# Small molecules identified in human feces from a dietary fatty-acid feeding trial

Freeze-dried stool was collected from adults at risk for cardiovascular disease taking part in a randomized crossover feeding trial. After a Western-diet run-in, they ate a walnut diet, a diet matched to walnuts' fatty-acid profile, and a diet in which walnut alpha-linolenic acid was replaced by oleic acid. Metabolites were extracted in acidified methanol and profiled by untargeted LC-MS/MS, with the aim of finding gut-derived tryptophan and indole metabolites that might activate the aryl hydrocarbon receptor (AHR), a ligand-activated transcription factor.

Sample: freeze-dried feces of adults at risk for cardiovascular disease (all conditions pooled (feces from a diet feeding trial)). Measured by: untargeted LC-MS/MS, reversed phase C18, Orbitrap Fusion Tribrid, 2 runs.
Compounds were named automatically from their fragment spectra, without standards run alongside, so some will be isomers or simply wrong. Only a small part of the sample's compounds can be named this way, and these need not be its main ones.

| compound | runs identified in |
| --- | --- |
| Choline | 2/2 |
| Pantothenic acid | 2/2 |
| Phenylalanine | 2/2 |
| Spermidine | 2/2 |
| Tetrahydroharman-3-carboxylic acid | 2/2 |
| Tryptophan | 2/2 |
| Tyrosine | 2/2 |
| Uracil | 2/2 |
| Urocanic acid | 2/2 |
| 1,3,7-Trimethyluric acid | 1/2 |
| 1-Methyl-6-oxo-1,6-dihydropyridine-3-carboxylic acid | 1/2 |
| Glutamic acid | 1/2 |
| Ibuprofen carboxylic acid | 1/2 |
| N1-Acetylspermidine | 1/2 |
| Nicotinamide | 1/2 |
| pyroGlu-Pro | 1/2 |
| Thiamine | 1/2 |

Several identifications trace to diet, drugs or microbial metabolism, not human tissue. They include the caffeine metabolite 1,3,7-trimethyluric acid, an oxidized ibuprofen metabolite and the niacin breakdown product 1-methyl-6-oxo-1,6-dihydropyridine-3-carboxylic acid. Tryptophan and the tryptophan-derived beta-carboline tetrahydroharman-3-carboxylic acid are present, along with the polyamines spermidine and N1-acetylspermidine.